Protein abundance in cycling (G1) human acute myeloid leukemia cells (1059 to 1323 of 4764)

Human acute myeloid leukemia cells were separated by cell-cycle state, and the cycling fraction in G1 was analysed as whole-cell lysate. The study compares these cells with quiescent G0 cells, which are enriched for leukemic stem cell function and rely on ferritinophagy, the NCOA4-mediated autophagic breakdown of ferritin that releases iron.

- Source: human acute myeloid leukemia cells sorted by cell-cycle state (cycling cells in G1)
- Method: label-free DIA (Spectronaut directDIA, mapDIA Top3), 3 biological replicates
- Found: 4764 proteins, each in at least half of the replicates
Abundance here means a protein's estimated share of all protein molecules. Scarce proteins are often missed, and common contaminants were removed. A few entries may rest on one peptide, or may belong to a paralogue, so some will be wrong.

1059. GET3, ATPase GET3 [O43681]: 0.016%
1060. SPTAN1, Spectrin alpha chain, non-erythrocytic 1 [Q13813]: 0.016%
1061. ARCN1, Coatomer subunit delta [P48444]: 0.016%
1062. SUN2, SUN domain-containing protein 2 [Q9UH99]: 0.016%
1063. SPTBN1, Spectrin beta chain, non-erythrocytic 1 [Q01082]: 0.016%
1064. UQCRH, Cytochrome b-c1 complex subunit 6, mitochondrial [P07919]: 0.016%
1065. UMPS, Uridine 5'-monophosphate synthase [P11172]: 0.016%
1066. IVD, Isovaleryl-CoA dehydrogenase, mitochondrial [P26440]: 0.016%
1067. RAP1A, Ras-related protein Rap-1A [P62834]: 0.016%
1068. PYCARD, Apoptosis-associated speck-like protein containing a CARD [Q9ULZ3]: 0.016%
1069. SAE1, SUMO-activating enzyme subunit 1 [Q9UBE0]: 0.016%
1070. TKFC, Triokinase/FMN cyclase [Q3LXA3]: 0.016%
1071. ACY3, N-acyl-aromatic-L-amino acid amidohydrolase (carboxylate-forming) [Q96HD9]: 0.016%
1072. COPS8, COP9 signalosome complex subunit 8 [Q99627]: 0.016%
1073. GCDH, Glutaryl-CoA dehydrogenase, mitochondrial [Q92947]: 0.016%
1074. CCS, Copper chaperone for superoxide dismutase [O14618]: 0.016%
1075. CHMP4B, Charged multivesicular body protein 4b [Q9H444]: 0.016%
1076. CSTF2, Cleavage stimulation factor subunit 2 [P33240]: 0.016%
1077. MCCC1, Methylcrotonoyl-CoA carboxylase subunit alpha, mitochondrial [Q96RQ3]: 0.016%
1078. UBE2V2, Ubiquitin-conjugating enzyme E2 variant 2 [Q15819]: 0.016%
1079. ARID1B, AT-rich interactive domain-containing protein 1B [Q8NFD5]: 0.016%
1080. FTH1, Ferritin heavy chain [P02794]: 0.016%
1081. CMPK1, UMP-CMP kinase [P30085]: 0.016%
1082. ELF1, ETS-related transcription factor Elf-1 [P32519]: 0.015%
1083. NUP93, Nuclear pore complex protein Nup93 [Q8N1F7]: 0.015%
1084. ARHGAP4, Rho GTPase-activating protein 4 [P98171]: 0.015%
1085. AGK, Acylglycerol kinase, mitochondrial [Q53H12]: 0.015%
1086. GHITM, Growth hormone-inducible transmembrane protein [Q9H3K2]: 0.015%
1087. RCN1, Reticulocalbin-1 [Q15293]: 0.015%
1088. USP7, Ubiquitin carboxyl-terminal hydrolase 7 [Q93009]: 0.015%
1089. CNDP2, Cytosolic non-specific dipeptidase [Q96KP4]: 0.015%
1090. SKP1, S-phase kinase-associated protein 1 [P63208]: 0.015%
1091. PSMD7, 26S proteasome non-ATPase regulatory subunit 7 [P51665]: 0.015%
1092. SMU1, WD40 repeat-containing protein SMU1 [Q2TAY7]: 0.015%
1093. WDR77, Methylosome protein WDR77 [Q9BQA1]: 0.015%
1094. MACROH2A2, Core histone macro-H2A.2 [Q9P0M6]: 0.015%
1095. DDX3X, ATP-dependent RNA helicase DDX3X [O00571]: 0.015%
1096. ATP6V1G1, V-type proton ATPase subunit G 1 [O75348]: 0.015%
1097. CPNE3, Copine-3 [O75131]: 0.015%
1098. PIK3R1, Phosphatidylinositol 3-kinase regulatory subunit alpha [P27986]: 0.015%
1099. EVL, Ena/VASP-like protein [Q9UI08]: 0.015%
1100. JPT1, Jupiter microtubule associated homolog 1 [Q9UK76]: 0.015%
1101. RAB14, Ras-related protein Rab-14 [P61106]: 0.015%
1102. BIN2, Bridging integrator 2 [Q9UBW5]: 0.015%
1103. PPM1F, Protein phosphatase 1F [P49593]: 0.015%
1104. STRAP, Serine-threonine kinase receptor-associated protein [Q9Y3F4]: 0.015%
1105. WDR18, WD repeat-containing protein 18 [Q9BV38]: 0.015%
1106. SEC24C, Protein transport protein Sec24C [P53992]: 0.015%
1107. GSR, Glutathione reductase, mitochondrial [P00390]: 0.015%
1108. MPG, DNA-3-methyladenine glycosylase [P29372]: 0.015%
1109. SORD, Sorbitol dehydrogenase [Q00796]: 0.015%
1110. DBN1, Drebrin [Q16643]: 0.015%
1111. NAMPT, Nicotinamide phosphoribosyltransferase [P43490]: 0.015%
1112. PTER, N-acetyltaurine hydrolase [Q96BW5]: 0.015%
1113. UFC1, Ubiquitin-fold modifier-conjugating enzyme 1 [Q9Y3C8]: 0.015%
1114. PABPC4, Polyadenylate-binding protein 4 [Q13310]: 0.015%
1115. NUDC, Nuclear migration protein nudC [Q9Y266]: 0.015%
1116. CIRBP, Cold-inducible RNA-binding protein [Q14011]: 0.015%
1117. S100A4, Protein S100-A4 [P26447]: 0.015%
1118. RBM39, RNA-binding protein 39 [Q14498]: 0.015%
1119. SUMF2, Inactive C-alpha-formylglycine-generating enzyme 2 [Q8NBJ7]: 0.015%
1120. PSMC5, 26S proteasome regulatory subunit 8 [P62195]: 0.015%
1121. TOMM70, Mitochondrial import receptor subunit TOM70 [O94826]: 0.015%
1122. B2M, Beta-2-microglobulin [P61769]: 0.015%
1123. PSMD5, 26S proteasome non-ATPase regulatory subunit 5 [Q16401]: 0.015%
1124. TMED10, Transmembrane emp24 domain-containing protein 10 [P49755]: 0.015%
1125. STX7, Syntaxin-7 [O15400]: 0.015%
1126. SART3, Spliceosome associated factor 3, U4/U6 recycling protein [Q15020]: 0.015%
1127. UCHL5, Ubiquitin carboxyl-terminal hydrolase isozyme L5 [Q9Y5K5]: 0.015%
1128. STING1, Stimulator of interferon genes protein [Q86WV6]: 0.015%
1129. SARS2, Serine--tRNA ligase, mitochondrial [Q9NP81]: 0.015%
1130. ACIN1, Apoptotic chromatin condensation inducer in the nucleus [Q9UKV3]: 0.015%
1131. CPOX, Oxygen-dependent coproporphyrinogen-III oxidase, mitochondrial [P36551]: 0.015%
1132. TBCA, Tubulin-specific chaperone A [O75347]: 0.015%
1133. DYNLL2, Dynein light chain 2, cytoplasmic [Q96FJ2]: 0.015%
1134. TIA1, Cytotoxic granule associated RNA binding protein TIA1 [P31483]: 0.015%
1135. PQBP1, Polyglutamine-binding protein 1 [O60828]: 0.015%
1136. PITHD1, PITH domain-containing protein 1 [Q9GZP4]: 0.015%
1137. SRP72, Signal recognition particle subunit SRP72 [O76094]: 0.015%
1138. DHX15, ATP-dependent RNA helicase DHX15 [O43143]: 0.015%
1139. ELOC, Elongin-C [Q15369]: 0.015%
1140. HSPH1, Heat shock protein 105 kDa [Q92598]: 0.014%
1141. TIPRL, TIP41-like protein [O75663]: 0.014%
1142. CCAR1, Cell division cycle and apoptosis regulator protein 1 [Q8IX12]: 0.014%
1143. HCFC1, Host cell factor 1 [P51610]: 0.014%
1144. MTA1, Metastasis-associated protein MTA1 [Q13330]: 0.014%
1145. SMC2, Structural maintenance of chromosomes protein 2 [O95347]: 0.014%
1146. CA2, Carbonic anhydrase 2 [P00918]: 0.014%
1147. GMPR2, GMP reductase 2 [Q9P2T1]: 0.014%
1148. SRRM1, Serine/arginine repetitive matrix protein 1 [Q8IYB3]: 0.014%
1149. BLVRB, Flavin reductase (NADPH) [P30043]: 0.014%
1150. GPS1, COP9 signalosome complex subunit 1 [Q13098]: 0.014%
1151. PFDN1, Prefoldin subunit 1 [O60925]: 0.014%
1152. LUC7L3, Luc7-like protein 3 [O95232]: 0.014%
1153. RANBP3, Ran-binding protein 3 [Q9H6Z4]: 0.014%
1154. ATP6V1E1, V-type proton ATPase subunit E 1 [P36543]: 0.014%
1155. WDR5, WD repeat-containing protein 5 [P61964]: 0.014%
1156. MPI, Mannose-6-phosphate isomerase [P34949]: 0.014%
1157. PDS5A, Sister chromatid cohesion protein PDS5 homolog A [Q29RF7]: 0.014%
1158. SFXN3, Sideroflexin-3 [Q9BWM7]: 0.014%
1159. RBM17, Splicing factor 45 [Q96I25]: 0.014%
1160. DNAJB1, DnaJ homolog subfamily B member 1 [P25685]: 0.014%
1161. ETHE1, Persulfide dioxygenase ETHE1, mitochondrial [O95571]: 0.014%
1162. FKBP8, Peptidyl-prolyl cis-trans isomerase FKBP8 [Q14318]: 0.014%
1163. SERPINB9, Serpin B9 [P50453]: 0.014%
1164. PPM1G, Protein phosphatase 1G [O15355]: 0.014%
1165. GNB2, Guanine nucleotide-binding protein G(I)/G(S)/G(T) subunit beta-2 [P62879]: 0.014%
1166. PIP4K2A, Phosphatidylinositol 5-phosphate 4-kinase type-2 alpha [P48426]: 0.014%
1167. HTATSF1, 17S U2 SnRNP complex component HTATSF1 [O43719]: 0.014%
1168. CHCHD3, MICOS complex subunit MIC19 [Q9NX63]: 0.014%
1169. SNRNP40, U5 small nuclear ribonucleoprotein 40 kDa protein [Q96DI7]: 0.014%
1170. TSNAX, Translin-associated protein X [Q99598]: 0.014%
1171. RAD21, Double-strand-break repair protein rad21 homolog [O60216]: 0.014%
1172. PSMB5, Proteasome subunit beta type-5 [P28074]: 0.014%
1173. GGH, Gamma-glutamyl hydrolase [Q92820]: 0.014%
1174. P4HA1, Prolyl 4-hydroxylase subunit alpha-1 [P13674]: 0.014%
1175. NOP2, 28S rRNA (cytosine(4447)-C(5))-methyltransferase [P46087]: 0.014%
1176. FNBP1, Formin-binding protein 1 [Q96RU3]: 0.014%
1177. DCXR, L-xylulose reductase [Q7Z4W1]: 0.014%
1178. TBXAS1, Thromboxane-A synthase [P24557]: 0.014%
1179. NOMO3/NOMO2, BOS complex subunit NOMO3 [P69849]: 0.014%
1180. PPIH, Peptidyl-prolyl cis-trans isomerase H [O43447]: 0.014%
1181. DNAAF10, Dynein axonemal assembly factor 10 [Q96MX6]: 0.014%
1182. SEC63, Translocation protein SEC63 homolog [Q9UGP8]: 0.014%
1183. LANCL1, Glutathione S-transferase LANCL1 [O43813]: 0.014%
1184. HSDL2, Hydroxysteroid dehydrogenase-like protein 2 [Q6YN16]: 0.014%
1185. PPA2, Inorganic pyrophosphatase 2, mitochondrial [Q9H2U2]: 0.014%
1186. TPR, Nucleoprotein TPR [P12270]: 0.014%
1187. RAD23A, UV excision repair protein RAD23 homolog A [P54725]: 0.014%
1188. CSTF3, Cleavage stimulation factor subunit 3 [Q12996]: 0.014%
1189. RAE1, mRNA export factor RAE1 [P78406]: 0.014%
1190. ARHGAP15, Rho GTPase-activating protein 15 [Q53QZ3]: 0.014%
1191. PTPN7, Tyrosine-protein phosphatase non-receptor type 7 [P35236]: 0.014%
1192. ECI1, Enoyl-CoA delta isomerase 1, mitochondrial [P42126]: 0.014%
1193. CASP1, Caspase-1 [P29466]: 0.014%
1194. GATAD2B, Transcriptional repressor p66-beta [Q8WXI9]: 0.014%
1195. CGGBP1, CGG triplet repeat-binding protein 1 [Q9UFW8]: 0.014%
1196. RO60, RNA-binding protein RO60 [P10155]: 0.014%
1197. SRSF5, Serine/arginine-rich splicing factor 5 [Q13243]: 0.014%
1198. DNPEP, Aspartyl aminopeptidase [Q9ULA0]: 0.014%
1199. MFF, Mitochondrial fission factor [Q9GZY8]: 0.014%
1200. BSG, Basigin [P35613]: 0.014%
1201. PRKACB, cAMP-dependent protein kinase catalytic subunit beta [P22694]: 0.014%
1202. TUBB6, Tubulin beta-6 chain [Q9BUF5]: 0.014%
1203. CDKN2AIP, CDKN2A-interacting protein [Q9NXV6]: 0.014%
1204. FAM162A, Protein FAM162A [Q96A26]: 0.014%
1205. CCDC124, Coiled-coil domain-containing protein 124 [Q96CT7]: 0.014%
1206. CSNK2B, Casein kinase II subunit beta [P67870]: 0.014%
1207. PPP2R2A, Serine/threonine-protein phosphatase 2A 55 kDa regulatory subunit B alpha isoform [P63151]: 0.014%
1208. LRRFIP1, Leucine-rich repeat flightless-interacting protein 1 [Q32MZ4]: 0.014%
1209. HSD17B11, Estradiol 17-beta-dehydrogenase 11 [Q8NBQ5]: 0.014%
1210. GLRX3, Glutaredoxin-3 [O76003]: 0.014%
1211. SGTA, Small glutamine-rich tetratricopeptide repeat-containing protein alpha [O43765]: 0.014%
1212. MPST, 3-mercaptopyruvate sulfurtransferase [P25325]: 0.014%
1213. CD38, ADP-ribosyl cyclase/cyclic ADP-ribose hydrolase 1 [P28907]: 0.014%
1214. PSMA7, Proteasome subunit alpha type-7 [O14818]: 0.013%
1215. NAA15, N-alpha-acetyltransferase 15, NatA auxiliary subunit [Q9BXJ9]: 0.013%
1216. OSTC, Oligosaccharyltransferase complex subunit OSTC [Q9NRP0]: 0.013%
1217. MPP1, 55 kDa erythrocyte membrane protein [Q00013]: 0.013%
1218. CBFB, Core-binding factor subunit beta [Q13951]: 0.013%
1219. HDHD2, Haloacid dehalogenase-like hydrolase domain-containing protein 2 [Q9H0R4]: 0.013%
1220. SURF4, Surfeit locus protein 4 [O15260]: 0.013%
1221. BCLAF1, Bcl-2-associated transcription factor 1 [Q9NYF8]: 0.013%
1222. COASY, Bifunctional coenzyme A synthase [Q13057]: 0.013%
1223. DGKA, Diacylglycerol kinase alpha [P23743]: 0.013%
1224. STK4, Serine/threonine-protein kinase 4 [Q13043]: 0.013%
1225. SCAMP2, Secretory carrier-associated membrane protein 2 [O15127]: 0.013%
1226. HNRNPH2, Heterogeneous nuclear ribonucleoprotein H2 [P55795]: 0.013%
1227. MTAP, S-methyl-5'-thioadenosine phosphorylase [Q13126]: 0.013%
1228. TRAP1, Heat shock protein 75 kDa, mitochondrial [Q12931]: 0.013%
1229. ADSL, Adenylosuccinate lyase [P30566]: 0.013%
1230. PAFAH1B3, Platelet-activating factor acetylhydrolase IB subunit alpha1 [Q15102]: 0.013%
1231. QARS1, Glutamine--tRNA ligase [P47897]: 0.013%
1232. GLS, Glutaminase kidney isoform, mitochondrial [O94925]: 0.013%
1233. SMARCD2, SWI/SNF-related matrix-associated actin-dependent regulator of chromatin subfamily D member 2 [Q92925]: 0.013%
1234. AP3M1, AP-3 complex subunit mu-1 [Q9Y2T2]: 0.013%
1235. BDH1, D-beta-hydroxybutyrate dehydrogenase, mitochondrial [Q02338]: 0.013%
1236. NDUFA2, NADH dehydrogenase [ubiquinone] 1 alpha subcomplex subunit 2 [O43678]: 0.013%
1237. FKBP2, Peptidyl-prolyl cis-trans isomerase FKBP2 [P26885]: 0.013%
1238. QKI, KH domain-containing RNA-binding protein QKI [Q96PU8]: 0.013%
1239. CAB39, Calcium-binding protein 39 [Q9Y376]: 0.013%
1240. NDUFA5, NADH dehydrogenase [ubiquinone] 1 alpha subcomplex subunit 5 [Q16718]: 0.013%
1241. IPO5, Importin-5 [O00410]: 0.013%
1242. USP39, Ubiquitin carboxyl-terminal hydrolase 39 [Q53GS9]: 0.013%
1243. SRP68, Signal recognition particle subunit SRP68 [Q9UHB9]: 0.013%
1244. PSME3, Proteasome activator complex subunit 3 [P61289]: 0.013%
1245. CAPNS1, Calpain small subunit 1 [P04632]: 0.013%
1246. HLA-A, HLA class I histocompatibility antigen, A alpha chain [P04439]: 0.013%
1247. SNX12, Sorting nexin-12 [Q9UMY4]: 0.013%
1248. UBA7, Ubiquitin-like modifier-activating enzyme 7 [P41226]: 0.013%
1249. TP53BP1, TP53-binding protein 1 [Q12888]: 0.013%
1250. NAPA, Alpha-soluble NSF attachment protein [P54920]: 0.013%
1251. U2SURP, U2 snRNP-associated SURP motif-containing protein [O15042]: 0.013%
1252. NAA50, N-alpha-acetyltransferase 50 [Q9GZZ1]: 0.013%
1253. EPB41, Protein 4.1 [P11171]: 0.013%
1254. DDB2, DNA damage-binding protein 2 [Q92466]: 0.013%
1255. ACO1, Cytoplasmic aconitate hydratase [P21399]: 0.013%
1256. GLYR1, Cytokine-like nuclear factor N-PAC [Q49A26]: 0.013%
1257. ATP6V1H, V-type proton ATPase subunit H [Q9UI12]: 0.013%
1258. UBA3, NEDD8-activating enzyme E1 catalytic subunit [Q8TBC4]: 0.013%
1259. NSFL1C, NSFL1 cofactor p47 [Q9UNZ2]: 0.013%
1260. TSR1, Pre-rRNA-processing protein TSR1 homolog [Q2NL82]: 0.013%
1261. LRRC40, Leucine-rich repeat-containing protein 40 [Q9H9A6]: 0.013%
1262. VPS35, Vacuolar protein sorting-associated protein 35 [Q96QK1]: 0.013%
1263. MAPK14, Mitogen-activated protein kinase 14 [Q16539]: 0.013%
1264. ARF5, ADP-ribosylation factor 5 [P84085]: 0.013%
1265. AARS1, Alanine--tRNA ligase, cytoplasmic [P49588]: 0.013%
1266. THUMPD1, THUMP domain-containing protein 1 [Q9NXG2]: 0.013%
1267. DAP3, Small ribosomal subunit protein mS29 [P51398]: 0.013%
1268. SMS, Spermine synthase [P52788]: 0.013%
1269. HEXB, Beta-hexosaminidase subunit beta [P07686]: 0.013%
1270. NCKAP1L, Nck-associated protein 1-like [P55160]: 0.013%
1271. SH3GLB1, Endophilin-B1 [Q9Y371]: 0.013%
1272. ACAD8, Isobutyryl-CoA dehydrogenase, mitochondrial [Q9UKU7]: 0.013%
1273. EEF1E1, Eukaryotic translation elongation factor 1 epsilon-1 [O43324]: 0.013%
1274. MANBA, Beta-mannosidase [O00462]: 0.012%
1275. CMBL, Carboxymethylenebutenolidase homolog [Q96DG6]: 0.012%
1276. SAMM50, Sorting and assembly machinery component 50 homolog [Q9Y512]: 0.012%
1277. BIN1, Myc box-dependent-interacting protein 1 [O00499]: 0.012%
1278. PMVK, Phosphomevalonate kinase [Q15126]: 0.012%
1279. PSMD6, 26S proteasome non-ATPase regulatory subunit 6 [Q15008]: 0.012%
1280. PPP4C, Serine/threonine-protein phosphatase 4 catalytic subunit [P60510]: 0.012%
1281. WDR82, WD repeat-containing protein 82 [Q6UXN9]: 0.012%
1282. YBX1, Y-box-binding protein 1 [P67809]: 0.012%
1283. ADGRE5, Adhesion G protein-coupled receptor E5 [P48960]: 0.012%
1284. ASXL2, Putative Polycomb group protein ASXL2 [Q76L83]: 0.012%
1285. GLUL, Glutamine synthetase [P15104]: 0.012%
1286. IST1, IST1 homolog [P53990]: 0.012%
1287. NECAP2, Adaptin ear-binding coat-associated protein 2 [Q9NVZ3]: 0.012%
1288. CHID1, Chitinase domain-containing protein 1 [Q9BWS9]: 0.012%
1289. CYB5R1, NADH-cytochrome b5 reductase 1 [Q9UHQ9]: 0.012%
1290. POLR2E, DNA-directed RNA polymerases I, II, and III subunit RPABC1 [P19388]: 0.012%
1291. HARS2, Histidine--tRNA ligase, mitochondrial [P49590]: 0.012%
1292. YKT6, Synaptobrevin homolog YKT6 [O15498]: 0.012%
1293. NDUFA11, NADH dehydrogenase [ubiquinone] 1 alpha subcomplex subunit 11 [Q86Y39]: 0.012%
1294. ATXN10, Ataxin-10 [Q9UBB4]: 0.012%
1295. RAB18, Ras-related protein Rab-18 [Q9NP72]: 0.012%
1296. DIABLO, Diablo IAP-binding mitochondrial protein [Q9NR28]: 0.012%
1297. OCIAD2, OCIA domain-containing protein 2 [Q56VL3]: 0.012%
1298. PFDN6, Prefoldin subunit 6 [O15212]: 0.012%
1299. PPID, Peptidyl-prolyl cis-trans isomerase D [Q08752]: 0.012%
1300. PRKAR2A, cAMP-dependent protein kinase type II-alpha regulatory subunit [P13861]: 0.012%
1301. CHTOP, Chromatin target of PRMT1 protein [Q9Y3Y2]: 0.012%
1302. NSUN2, RNA cytosine C(5)-methyltransferase NSUN2 [Q08J23]: 0.012%
1303. DDX27, Probable ATP-dependent RNA helicase DDX27 [Q96GQ7]: 0.012%
1304. EIF2B4, Translation initiation factor eIF2B subunit delta [Q9UI10]: 0.012%
1305. GNAS, Guanine nucleotide-binding protein G(s) subunit alpha isoforms XLas [Q5JWF2]: 0.012%
1306. PDCD6, Programmed cell death protein 6 [O75340]: 0.012%
1307. ENOPH1, Enolase-phosphatase E1 [Q9UHY7]: 0.012%
1308. DYNC1LI1, Cytoplasmic dynein 1 light intermediate chain 1 [Q9Y6G9]: 0.012%
1309. CBR1, Carbonyl reductase [NADPH] 1 [P16152]: 0.012%
1310. ADD1, Alpha-adducin [P35611]: 0.012%
1311. FAM120A, Constitutive coactivator of PPAR-gamma-like protein 1 [Q9NZB2]: 0.012%
1312. NDUFB3, NADH dehydrogenase [ubiquinone] 1 beta subcomplex subunit 3 [O43676]: 0.012%
1313. DAD1, Dolichyl-diphosphooligosaccharide--protein glycosyltransferase subunit DAD1 [P61803]: 0.012%
1314. CHERP, Calcium homeostasis endoplasmic reticulum protein [Q8IWX8]: 0.012%
1315. ATP2B4, Plasma membrane calcium-transporting ATPase 4 [P23634]: 0.012%
1316. ERO1A, ERO1-like protein alpha [Q96HE7]: 0.012%
1317. FECH, Ferrochelatase, mitochondrial [P22830]: 0.012%
1318. CDK2, Cyclin-dependent kinase 2 [P24941]: 0.012%
1319. PRDX4, Peroxiredoxin-4 [Q13162]: 0.012%
1320. DOCK8, Dedicator of cytokinesis protein 8 [Q8NF50]: 0.012%
1321. ALOX5AP, Arachidonate 5-lipoxygenase-activating protein [P20292]: 0.012%
1322. LNPEP, Leucyl-cystinyl aminopeptidase [Q9UIQ6]: 0.012%
1323. LUC7L, Putative RNA-binding protein Luc7-like 1 [Q9NQ29]: 0.012%